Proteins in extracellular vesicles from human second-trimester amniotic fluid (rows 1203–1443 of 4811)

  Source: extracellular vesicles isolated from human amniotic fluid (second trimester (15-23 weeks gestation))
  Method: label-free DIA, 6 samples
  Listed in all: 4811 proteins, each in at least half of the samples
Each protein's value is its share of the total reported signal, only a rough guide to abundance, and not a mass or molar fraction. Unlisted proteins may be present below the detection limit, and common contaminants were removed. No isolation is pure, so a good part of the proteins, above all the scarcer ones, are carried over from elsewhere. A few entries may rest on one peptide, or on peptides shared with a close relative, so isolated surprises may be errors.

Rank,Gene,Accession,Name,Amount (ppm),Annotated in
1203,UPK1B,O75841,Uroplakin-1b,42,membrane
1204,CLEC11A,Q9Y240,C-type lectin domain family 11 member A,42,cytoplasm and secreted
1205,RPL7A,P62424,Large ribosomal subunit protein eL8,42,cytoplasm
1206,EIF6,P56537,Eukaryotic translation initiation factor 6,42,cytoplasm and nucleus
1207,RPL9,P32969,Large ribosomal subunit protein uL6,42,cytoplasm
1208,ADAM12,O43184,Disintegrin and metalloproteinase domain-containing protein 12,42,cell membrane and secreted
1209,RPL23,P62829,Large ribosomal subunit protein uL14,42,cytoplasm
1210,EIF5A,P63241,Eukaryotic translation initiation factor 5A-1,42,cytoplasm and nucleus
1211,PAFAH1B2,P68402,Platelet-activating factor acetylhydrolase IB subunit alpha2,42,cytoplasm
1212,MOGS,Q13724,Mannosyl-oligosaccharide glucosidase,42,endoplasmic reticulum
1213,CUTA,O60888,Protein CutA,42,
1214,RAB18,Q9NP72,Ras-related protein Rab-18,42,endoplasmic reticulum and Golgi
1215,TIMP2,P16035,Metalloproteinase inhibitor 2,42,secreted
1216,FN3KRP,Q9HA64,Ketosamine-3-kinase,42,
1217,MST1,P26927,Hepatocyte growth factor-like protein,41,secreted
1218,FERMT3,Q86UX7,Fermitin family homolog 3,41,cell projection and podosome
1219,SIL1,Q9H173,Nucleotide exchange factor SIL1,41,endoplasmic reticulum
1220,PTGR1,Q14914,Prostaglandin reductase 1,41,cytoplasm
1221,USP5,P45974,Ubiquitin carboxyl-terminal hydrolase 5,41,cytoplasm and stress granule
1222,MTTP,P55157,Microsomal triglyceride transfer protein large subunit,41,endoplasmic reticulum and Golgi
1223,PLCD1,P51178,"1-phosphatidylinositol 4,5-bisphosphate phosphodiesterase delta-1",41,
1224,CAMK2G,Q13555,Calcium/calmodulin-dependent protein kinase type II subunit gamma,41,sarcoplasmic reticulum membrane
1225,LRP2,P98164,Low-density lipoprotein receptor-related protein 2,41,apical cell membrane and endosome lumen
1226,NME2,P22392,Nucleoside diphosphate kinase B,41,cytoplasm and cell projection
1227,CTSF,Q9UBX1,Cathepsin F,41,lysosome
1228,STXBP1,P61764,Syntaxin-binding protein 1,41,cytoplasm and cytosol
1229,ST13,P50502,Hsc70-interacting protein,41,cytoplasm
1230,CHMP3,Q9Y3E7,Charged multivesicular body protein 3,41,cytoplasm and cytosol
1231,RPL27,P61353,Large ribosomal subunit protein eL27,41,cytoplasm and cytosol
1232,RPL11,P62913,Large ribosomal subunit protein uL5,41,nucleus and nucleolus
1233,TMEM92,Q6UXU6,Transmembrane protein 92,41,membrane
1234,APEH,P13798,Acylamino-acid-releasing enzyme,41,cytoplasm
1235,LIPF,P07098,Gastric triacylglycerol lipase,41,secreted
1236,IL6ST,P40189,Interleukin-6 receptor subunit beta,40,cell membrane and secreted
1237,CAPNS1,P04632,Calpain small subunit 1,40,cytoplasm and cell membrane
1238,UPK3BL1/UPK3BL2,B0FP48,Uroplakin-3b-like protein 1,40,membrane
1239,LCP1,P13796,Plastin-2,40,cytoplasm and cytoskeleton
1240,DDB1,Q16531,DNA damage-binding protein 1,40,cytoplasm and nucleus
1241,RPL18A,Q02543,Large ribosomal subunit protein eL20,40,cytoplasm
1242,EIF3F,O00303,Eukaryotic translation initiation factor 3 subunit F,40,cytoplasm
1243,EML2,O95834,Echinoderm microtubule-associated protein-like 2,40,cytoplasm and cytoskeleton
1244,VPS37D,Q86XT2,Vacuolar protein sorting-associated protein 37D,40,late endosome membrane
1245,CTNNA1,P35221,Catenin alpha-1,40,cytoplasm and cytoskeleton
1246,TTLL12,Q14166,Tubulin--tyrosine ligase-like protein 12,40,cytoplasm and midbody
1247,DIP2B,Q9P265,Disco-interacting protein 2 homolog B,40,cell projection and dendrite
1248,IGHV3-64,A0A075B6Q5,Immunoglobulin heavy variable 3-64,40,secreted and cell membrane
1249,ARL8A,Q96BM9,ADP-ribosylation factor-like protein 8A,40,late endosome membrane and lysosome
1250,TLR2,O60603,Toll-like receptor 2,40,membrane and cytoplasmic vesicle
1251,MUC21,Q5SSG8,Mucin-21,40,cell membrane
1252,COMP,P49747,Cartilage oligomeric matrix protein,40,secreted and extracellular space
1253,SLIT1,O75093,Slit homolog 1 protein,40,secreted
1254,AP1G1,O43747,AP-1 complex subunit gamma-1,40,Golgi and cytoplasmic vesicle
1255,TNS1,Q9HBL0,Tensin-1,40,cell surface and cell junction
1256,IGLV7-46,A0A075B6I9,Immunoglobulin lambda variable 7-46,40,secreted and cell membrane
1257,OCLN,Q16625,Occludin,40,cell membrane and cell junction
1258,LTF,P02788,Lactotransferrin,40,secreted and cytoplasmic granule
1259,QPRT,Q15274,Nicotinate-nucleotide pyrophosphorylase [carboxylating],40,
1260,F12,P00748,Coagulation factor XII,39,secreted
1261,SLC44A1,Q8WWI5,Choline transporter-like protein 1,39,cell membrane and mitochondrion
1262,CAD,P27708,Multifunctional protein CAD,39,cytoplasm and nucleus
1263,SLC36A1,Q7Z2H8,Proton-coupled amino acid transporter 1,39,cell membrane and apical cell membrane
1264,GSTA2,P09210,Glutathione S-transferase A2,39,cytoplasm
1265,SAR1A,Q9NR31,Small COPII coat GTPase SAR1A,39,endoplasmic reticulum and Golgi
1266,RBBP4,Q09028,Histone-binding protein RBBP4,39,nucleus and chromosome
1267,IL18R1,Q13478,Interleukin-18 receptor 1,39,membrane
1268,F3,P13726,Tissue factor,39,membrane and secreted
1269,ALDH2,P05091,"Aldehyde dehydrogenase, mitochondrial",39,mitochondrion
1270,EPS8L3,Q8TE67,Epidermal growth factor receptor kinase substrate 8-like protein 3,39,cytoplasm
1271,SPTBN1,Q01082,"Spectrin beta chain, non-erythrocytic 1",39,cytoplasm and cytoskeleton
1272,LY75,O60449,Lymphocyte antigen 75,39,membrane
1273,RPL6,Q02878,Large ribosomal subunit protein eL6,39,cytoplasm and cytosol
1274,AHCYL1,O43865,S-adenosylhomocysteine hydrolase-like protein 1,39,endoplasmic reticulum and cytoplasm
1275,GMPPB,Q9Y5P6,Mannose-1-phosphate guanylyltransferase catalytic subunit beta,39,cytoplasm
1276,IGKV1-5,P01602,Immunoglobulin kappa variable 1-5,39,secreted and cell membrane
1277,IGLL1,P15814,Immunoglobulin lambda-like polypeptide 1,39,endoplasmic reticulum and secreted
1278,GPNMB,Q14956,Transmembrane glycoprotein NMB,38,cell membrane and melanosome membrane
1279,SLC22A5,O76082,Organic cation/carnitine transporter 2,38,cell membrane and apical cell membrane
1280,PRKAR2B,P31323,cAMP-dependent protein kinase type II-beta regulatory subunit,38,cytoplasm and cell membrane
1281,GJA1,P17302,Gap junction alpha-1 protein,38,cell membrane and cell junction
1282,CAPN2,P17655,Calpain-2 catalytic subunit,38,cytoplasm and cell membrane
1283,CRABP2,P29373,Cellular retinoic acid-binding protein 2,38,cytoplasm and endoplasmic reticulum
1284,UFM1,P61960,Ubiquitin-fold modifier 1,38,nucleus and cytoplasm
1285,CPNE1,Q99829,Copine-1,38,nucleus and cytoplasm
1286,RHOG,P84095,Rho-related GTP-binding protein RhoG,38,cell membrane
1287,GLO1,Q04760,Lactoylglutathione lyase,38,
1288,PABPC1,P11940,Polyadenylate-binding protein 1,38,cytoplasm and stress granule
1289,IDUA,P35475,Alpha-L-iduronidase,38,lysosome
1290,MAN2A2,P49641,Alpha-mannosidase 2x,38,Golgi
1291,DDAH1,O94760,"N(G),N(G)-dimethylarginine dimethylaminohydrolase 1",38,
1292,IARS1,P41252,"Isoleucine--tRNA ligase, cytoplasmic",38,cytoplasm and cytosol
1293,TMEM9,Q9P0T7,Proton-transporting V-type ATPase complex assembly regulator TMEM9,38,lysosome and late endosome membrane
1294,CTNND1,O60716,Catenin delta-1,38,cell junction and adherens junction
1295,PVR,P15151,Poliovirus receptor,38,cell membrane and secreted
1296,EML4,Q9HC35,Echinoderm microtubule-associated protein-like 4,38,cytoplasm and cytoskeleton
1297,H1-4,P10412,Histone H1.4,38,nucleus and chromosome
1298,RPL5,P46777,Large ribosomal subunit protein uL18,38,cytoplasm and nucleus
1299,ERO1A,Q96HE7,ERO1-like protein alpha,38,endoplasmic reticulum and Golgi
1300,VNN2,O95498,Pantetheine hydrolase VNN2,38,cell membrane
1301,RAB34,Q9BZG1,Ras-related protein Rab-34,38,cytoplasm and Golgi
1302,CTSZ,Q9UBR2,Cathepsin Z,38,lysosome
1303,SLC25A5,P05141,ADP/ATP translocase 2,38,mitochondrion and membrane
1304,CLN5,O75503,Bis(monoacylglycero)phosphate synthase CLN5,38,lysosome and membrane
1305,NDRG2,Q9UN36,Protein NDRG2,38,cytoplasm and perinuclear region
1306,RAB27B,O00194,Ras-related protein Rab-27B,37,membrane and late endosome
1307,CHMP1A,Q9HD42,Charged multivesicular body protein 1a,37,cytoplasm and endosome membrane
1308,PROCR,Q9UNN8,Endothelial protein C receptor,37,membrane
1309,VPS37C,A5D8V6,Vacuolar protein sorting-associated protein 37C,37,late endosome membrane
1310,PDLIM1,O00151,PDZ and LIM domain protein 1,37,cytoplasm and cytoskeleton
1311,MOXD1,Q6UVY6,DBH-like monooxygenase protein 1,37,endoplasmic reticulum
1312,GRM2,Q14416,Metabotropic glutamate receptor 2,37,cell membrane and synapse
1313,STAT3,P40763,Signal transducer and activator of transcription 3,37,cytoplasm and nucleus
1314,NAXE,Q8NCW5,NAD(P)H-hydrate epimerase,37,mitochondrion and secreted
1315,TUBB6,Q9BUF5,Tubulin beta-6 chain,37,cytoplasm and cytoskeleton
1316,CPA4,Q9UI42,Carboxypeptidase A4,37,secreted
1317,CEACAM6,P40199,Cell adhesion molecule CEACAM6,37,cell membrane and apical cell membrane
1318,GPLD1,P80108,Phosphatidylinositol-glycan-specific phospholipase D,37,secreted
1319,PLBD1,Q6P4A8,Phospholipase B-like 1,37,lysosome
1320,PSMC1,P62191,26S proteasome regulatory subunit 4,37,cytoplasm and nucleus
1321,IGKV1-16,P04430,Immunoglobulin kappa variable 1-16,37,secreted and cell membrane
1322,ITGA2,P17301,Integrin alpha-2,37,membrane
1323,ABCB4,P21439,Phosphatidylcholine translocator ABCB4,37,cell membrane and apical cell membrane
1324,GRHPR,Q9UBQ7,Glyoxylate reductase/hydroxypyruvate reductase,37,
1325,TUBA4B,Q9H853,Tubulin-like protein alpha-4B,37,cytoplasm and cytoskeleton
1326,NIT2,Q9NQR4,Omega-amidase NIT2,37,cytoplasm
1327,PFKM,P08237,"ATP-dependent 6-phosphofructokinase, muscle type",37,cytoplasm
1328,CD2AP,Q9Y5K6,CD2-associated protein,37,cytoplasm and cytoskeleton
1329,CHMP6,Q96FZ7,Charged multivesicular body protein 6,37,endomembrane system and endosome membrane
1330,SCAMP4,Q969E2,Secretory carrier-associated membrane protein 4,37,membrane
1331,SMPD1,P17405,Sphingomyelin phosphodiesterase,37,lysosome and lipid droplet
1332,UROD,P06132,Uroporphyrinogen decarboxylase,37,cytoplasm and cytosol
1333,GK,P32189,Glycerol kinase,37,mitochondrion and nucleus
1334,SARG,Q9BW04,Specifically androgen-regulated gene protein,36,cytoplasm
1335,ARPC1B,O15143,Actin-related protein 2/3 complex subunit 1B,36,cytoplasm and cytoskeleton
1336,GNB1,P62873,Guanine nucleotide-binding protein G(I)/G(S)/G(T) subunit beta-1,36,
1337,PSMD6,Q15008,26S proteasome non-ATPase regulatory subunit 6,36,
1338,ABI1,Q8IZP0,Abl interactor 1,36,cytoplasm and nucleus
1339,RAC3,P60763,Ras-related C3 botulinum toxin substrate 3,36,cytoplasm and endomembrane system
1340,MAPK13,O15264,Mitogen-activated protein kinase 13,36,
1341,ALDH1A2,O94788,Retinal dehydrogenase 2,36,cytoplasm
1342,QNG1,Q5T6V5,Queuosine 5'-phosphate N-glycosylase/hydrolase,36,
1343,IGKV6D-21,A0A0A0MT36,Immunoglobulin kappa variable 6D-21,36,secreted and cell membrane
1344,NHERF2,Q15599,Na(+)/H(+) exchange regulatory cofactor NHE-RF2,36,endomembrane system and nucleus
1345,ADARB1,P78563,Double-stranded RNA-specific editase 1,36,nucleus and nucleolus
1346,CSNK1A1,P48729,Casein kinase I isoform alpha,36,cytoplasm and cytoskeleton
1347,PAXX,Q9BUH6,Protein PAXX,36,nucleus and chromosome
1348,TPST1,O60507,Protein-tyrosine sulfotransferase 1,36,Golgi
1349,FAP,Q12884,Prolyl endopeptidase FAP,36,cell surface and cell membrane
1350,STAM,Q92783,Signal transducing adapter molecule 1,36,cytoplasm and early endosome membrane
1351,VNN1,O95497,Pantetheinase,36,cell membrane
1352,EVPL,Q92817,Envoplakin,36,cell junction and desmosome
1353,CMTM7,Q96FZ5,CKLF-like MARVEL transmembrane domain-containing protein 7,36,membrane
1354,DDAH2,O95865,Putative hydrolase DDAH2,35,cytoplasm and mitochondrion
1355,FBXO2,Q9UK22,F-box only protein 2,35,cytoplasm and microsome membrane
1356,ARF5,P84085,ADP-ribosylation factor 5,35,Golgi and cytoplasm
1357,IMPDH2,P12268,Inosine-5'-monophosphate dehydrogenase 2,35,cytoplasm and nucleus
1358,ZG16B,Q96DA0,Pancreatic adenocarcinoma up-regulated factor,35,secreted and cytoplasm
1359,TOR1AIP2,Q8NFQ8,Torsin-1A-interacting protein 2,35,endoplasmic reticulum and nucleus
1360,USP14,P54578,Ubiquitin carboxyl-terminal hydrolase 14,35,cytoplasm and cell membrane
1361,VAMP5,O95183,Vesicle-associated membrane protein 5,35,cell membrane and endomembrane system
1362,CPXM2,Q8N436,Inactive carboxypeptidase-like protein X2,35,secreted
1363,ASL,P04424,Argininosuccinate lyase,35,
1364,PSMD5,Q16401,26S proteasome non-ATPase regulatory subunit 5,35,
1365,NPTN,Q9Y639,Neuroplastin,35,cell membrane and postsynaptic density
1366,MBTPS1,Q14703,Membrane-bound transcription factor site-1 protease,35,endoplasmic reticulum and Golgi
1367,IGHV4-4,A0A075B6R2,Immunoglobulin heavy variable 4-4,35,secreted and cell membrane
1368,PTPRM,P28827,Receptor-type tyrosine-protein phosphatase mu,35,cell membrane
1369,QARS1,P47897,Glutamine--tRNA ligase,35,cytoplasm and cytosol
1370,TST,Q16762,Thiosulfate sulfurtransferase,35,mitochondrion
1371,TXNDC17,Q9BRA2,Thioredoxin domain-containing protein 17,35,cytoplasm
1372,RPS10,P46783,Small ribosomal subunit protein eS10,35,cytoplasm and nucleus
1373,RHOF,Q9HBH0,Rho-related GTP-binding protein RhoF,35,cell membrane and cytoplasm
1374,IGLC7,A0M8Q6,Immunoglobulin lambda constant 7,35,secreted and cell membrane
1375,MMP14,P50281,Matrix metalloproteinase-14,35,cell membrane and melanosome
1376,CDHR4,A6H8M9,Cadherin-related family member 4,35,membrane
1377,PLLP,Q9Y342,Plasmolipin,35,cell membrane and myelin membrane
1378,PPP1R7,Q15435,Protein phosphatase 1 regulatory subunit 7,35,nucleus
1379,ADGRD1,Q6QNK2,Adhesion G-protein coupled receptor D1,35,cell membrane
1380,DPYSL3,Q14195,Dihydropyrimidinase-related protein 3,34,cytoplasm and cell projection
1381,G6PD,P11413,Glucose-6-phosphate 1-dehydrogenase,34,cytoplasm and cytosol
1382,UEVLD,Q8IX04,Ubiquitin-conjugating enzyme E2 variant 3,34,
1383,ENPP2,Q13822,Autotaxin,34,secreted
1384,SMO,Q99835,Protein smoothened,34,cell membrane and cell projection
1385,PAFAH1B3,Q15102,Platelet-activating factor acetylhydrolase IB subunit alpha1,34,cytoplasm
1386,CLUH,O75153,Clustered mitochondria protein homolog,34,cytoplasm and cytoplasmic granule
1387,VPS26C,O14972,Vacuolar protein sorting-associated protein 26C,34,endosome
1388,DERA,Q9Y315,Deoxyribose-phosphate aldolase,34,cytoplasm and cytoplasmic granule
1389,DSG3,P32926,Desmoglein-3,34,cell membrane and cell junction
1390,LAMP1,P11279,Lysosome-associated membrane glycoprotein 1,34,lysosome and endosome membrane
1391,PPP1CB,P62140,Serine/threonine-protein phosphatase PP1-beta catalytic subunit,34,cytoplasm and nucleus
1392,ARHGAP17,Q68EM7,Rho GTPase-activating protein 17,34,membrane and cytoplasm
1393,RNH1,P13489,Ribonuclease inhibitor,34,cytoplasm and nucleus
1394,FLNC,Q14315,Filamin-C,34,cytoplasm and membrane
1395,DSC2,Q02487,Desmocollin-2,34,cell membrane and cell junction
1396,ETF1,P62495,Eukaryotic peptide chain release factor subunit 1,34,cytoplasm
1397,IGFBP2,P18065,Insulin-like growth factor-binding protein 2,34,secreted
1398,CMBL,Q96DG6,Carboxymethylenebutenolidase homolog,34,cytoplasm and cytosol
1399,DDX3X,O00571,ATP-dependent RNA helicase DDX3X,34,cell membrane and nucleus
1400,LGALS2,P05162,Galectin-2,34,
1401,CENPE,Q02224,Centromere-associated protein E,34,chromosome and centromere
1402,PRMT5,O14744,Protein arginine N-methyltransferase 5,34,cytoplasm and nucleus
1403,TBC1D10A,Q9BXI6,TBC1 domain family member 10A,34,cell projection and microvillus
1404,CYRIB,Q9NUQ9,CYFIP-related Rac1 interactor B,34,membrane and mitochondrion
1405,BZW1,Q7L1Q6,eIF5-mimic protein 2,33,
1406,NIT1,Q86X76,Deaminated glutathione amidase,33,mitochondrion and cytoplasm
1407,GDI1,P31150,Rab GDP dissociation inhibitor alpha,33,cytoplasm and Golgi
1408,SKP1,P63208,S-phase kinase-associated protein 1,33,
1409,GCHFR,P30047,GTP cyclohydrolase 1 feedback regulatory protein,33,nucleus and cytoplasm
1410,LGMN,Q99538,Legumain,33,lysosome
1411,HUWE1,Q7Z6Z7,E3 ubiquitin-protein ligase HUWE1,33,cytoplasm and nucleus
1412,WNT2,P09544,Protein Wnt-2,33,secreted and extracellular space
1413,PA2G4,Q9UQ80,Proliferation-associated protein 2G4,33,cytoplasm and nucleus
1414,GIPC1,O14908,PDZ domain-containing protein GIPC1,33,cytoplasm and membrane
1415,SERPINA7,P05543,Thyroxine-binding globulin,33,secreted
1416,SLC13A2,Q13183,Solute carrier family 13 member 2,33,apical cell membrane
1417,CORO1B,Q9BR76,Coronin-1B,33,cytoplasm and cytoskeleton
1418,RHCG,Q9UBD6,Ammonium transporter Rh type C,33,cell membrane and apical cell membrane
1419,CPZ,Q66K79,Carboxypeptidase Z,33,secreted and extracellular space
1420,GALNT1,Q10472,Polypeptide N-acetylgalactosaminyltransferase 1,33,Golgi and secreted
1421,NECTIN2,Q92692,Nectin-2,33,cell membrane
1422,ADAM9,Q13443,Disintegrin and metalloproteinase domain-containing protein 9,33,cell membrane and secreted
1423,ADH1A,P07327,Alcohol dehydrogenase 1A,33,cytoplasm
1424,RAP2B,P61225,Ras-related protein Rap-2b,33,recycling endosome membrane
1425,ACOT11,Q8WXI4,Acyl-coenzyme A thioesterase 11,33,mitochondrion and cytoplasm
1426,HNRNPA1,P09651,Heterogeneous nuclear ribonucleoprotein A1,32,nucleus and cytoplasm
1427,DIAPH1,O60610,Protein diaphanous homolog 1,32,cell membrane and cell projection
1428,PRMT1,Q99873,Protein arginine N-methyltransferase 1,32,nucleus and nucleoplasm
1429,CSNK1G3,Q9Y6M4,Casein kinase I isoform gamma-3,32,cytoplasm
1430,ARCN1,P48444,Coatomer subunit delta,32,cytoplasm and Golgi
1431,WNT5A,P41221,Protein Wnt-5a,32,secreted and extracellular space
1432,SLC39A4,Q6P5W5,Zinc transporter ZIP4,32,cell membrane and recycling endosome membrane
1433,GNG5,P63218,Guanine nucleotide-binding protein G(I)/G(S)/G(O) subunit gamma-5,32,cell membrane
1434,PSAT1,Q9Y617,Phosphoserine aminotransferase,32,
1435,STEAP4,Q687X5,Metalloreductase STEAP4,32,cell membrane and Golgi
1436,SORL1,Q92673,Sortilin-related receptor,32,Golgi and endosome membrane
1437,XPO1,O14980,Exportin-1,32,cytoplasm and nucleus
1438,FLRT3,Q9NZU0,Leucine-rich repeat transmembrane protein FLRT3,32,cell membrane and presynaptic cell membrane
1439,TLN1,Q9Y490,Talin-1,32,cell projection and ruffle membrane
1440,ARHGAP1,Q07960,Rho GTPase-activating protein 1,32,cytoplasm
1441,SULT1E1,P49888,Sulfotransferase 1E1,32,cytoplasm and cytosol
1442,RPL13A,P40429,Large ribosomal subunit protein uL13,32,cytoplasm
1443,IGHV1-2,P23083,Immunoglobulin heavy variable 1-2,32,secreted and cell membrane